tif5B (translation initiation factor aIF-5B (bacterial-type IF2), Haloferax volcanii [HVO_1963]

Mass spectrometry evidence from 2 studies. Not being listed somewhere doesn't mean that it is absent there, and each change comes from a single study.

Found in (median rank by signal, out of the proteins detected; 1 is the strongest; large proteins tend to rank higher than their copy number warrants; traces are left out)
* cultured cells | no. 120 of 2200 (1 study)

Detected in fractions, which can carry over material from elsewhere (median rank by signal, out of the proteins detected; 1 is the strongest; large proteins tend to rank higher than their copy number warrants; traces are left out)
* cultured cells, soluble fraction | no. 320 of 2200 (1 study)
* cultured cells, membranes | no. 600 of 2200 (1 study)